## Akkermansia muciniphila Amuc_0703 (Alanine--glyoxylate transaminase)

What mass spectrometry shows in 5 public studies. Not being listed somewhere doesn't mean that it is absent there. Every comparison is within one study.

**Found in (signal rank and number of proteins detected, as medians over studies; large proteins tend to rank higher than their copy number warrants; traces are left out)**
cultured cells	#170 of 710 (3 studies, 140 to 300)
feces (Mus musculus with Bacteroides caecimuris with Akkermansia muciniphila)	#1500 of 3900 (1 study)

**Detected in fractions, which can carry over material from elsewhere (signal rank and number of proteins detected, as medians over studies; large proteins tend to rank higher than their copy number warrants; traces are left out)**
cultured cells, EV-free supernatant	#16 of 1000 (1 study)

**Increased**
feces of gnotobiotic mice colonized with Bacteroides caecimuris | added Akkermansia muciniphila vs Bacteroides caecimuris alone, in control mice | quantified only in wild type, +Akkermansia (n=6)
feces of gnotobiotic mice colonized with Bacteroides caecimuris | added Akkermansia muciniphila vs Bacteroides caecimuris alone, in Hsp60-deleted mice | quantified only in Hsp60 deletion, +Akkermansia (n=6)

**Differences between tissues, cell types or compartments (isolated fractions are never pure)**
secreted fractions of Akkermansia muciniphila culture medium | extracellular vesicles vs EV-free supernatant | 39× lower (n=3)